# PTPN2, Tyrosine-protein phosphatase non-receptor type in Sus scrofa

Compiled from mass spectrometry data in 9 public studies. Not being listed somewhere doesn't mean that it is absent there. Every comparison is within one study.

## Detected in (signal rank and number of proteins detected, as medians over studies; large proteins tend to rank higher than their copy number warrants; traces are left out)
granulosa cells  no. 2100 of 4300 (1 study)
jejunum  no. 2100 of 3500 (1 study)
duodenum  no. 2200 of 3500 (1 study)
endometrium  no. 2700 of 5100 (1 study)
liver  no. 3200 of 5600 (1 study)
pancreatic ductal organoids  no. 4200 of 8300 (1 study)
pancreas  no. 3800 of 6500 (2 studies, 2800 to 4700)
pituitary gland  no. 4000 of 6400 (1 study)
lung  no. 4200 of 6100 (1 study)